PTGR3 (15-oxoprostaglandin 13-reductase) in Sus scrofa

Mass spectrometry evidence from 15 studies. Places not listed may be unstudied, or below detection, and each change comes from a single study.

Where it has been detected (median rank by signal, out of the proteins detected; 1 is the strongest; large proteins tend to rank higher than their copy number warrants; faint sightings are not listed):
  heart — #310 of 2400 (1 study)
  lung — #290 of 920 (1 study)
  heart left ventricle — #590 of 2400 (2 studies, 550 to 630)
  heart — #450 of 1400 (1 study)
  pancreas — #1000 of 6000 (1 study)
  lung — #1600 of 6100 (1 study)
  liver — #910 of 1900 (1 study)
  anterior pituitary cells — #1700 of 6400 (1 study)
  pituitary gland — #1700 of 6400 (1 study)
  granulosa cells — #1200 of 3100 (1 study)
  skeletal muscle — #1300 of 3000 (1 study)
  caudate nucleus — #2000 of 5100 (1 study)
  longissimus dorsi muscle — #2600 of 5100 (1 study)
  cerebral cortex — #2500 of 4600 (1 study)

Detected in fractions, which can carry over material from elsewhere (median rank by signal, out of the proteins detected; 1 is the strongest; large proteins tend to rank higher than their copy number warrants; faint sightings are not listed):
  kidney, cytosol — #230 of 1600 (1 study)

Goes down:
  6 months vs 0 months old, small-body Lijiang pigs — longissimus dorsi muscle of small-body Lijiang pigs — 3.2-fold (n=3)